Kptn – Kaptin (Actin binding protein) (Predicted), isoform CRA_a in Rattus norvegicus

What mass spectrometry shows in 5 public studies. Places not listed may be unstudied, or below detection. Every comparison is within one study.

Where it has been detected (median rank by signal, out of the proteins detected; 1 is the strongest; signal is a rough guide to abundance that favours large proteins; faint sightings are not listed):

- INS-1E cells [#4100 of 10000 (1 study)]
- heart [#4600 of 6700 (1 study)]
- hippocampus [#5200 of 8500 (2 studies, 4700 to 5700)]
- neurointermediate lobe of pituitary [#5300 of 7800 (1 study)]

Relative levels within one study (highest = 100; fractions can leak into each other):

- fractions of INS-1E cells: cytoplasm 100, nucleus 94, whole 56, membranes 29

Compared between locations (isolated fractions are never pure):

- Rattus norvegicus INS-1E cells; membrane fraction vs total lysate: 2.3-fold lower (n=3)
- Rattus norvegicus INS-1E cells; nucleus vs total lysate: 1.5-fold higher (n=3)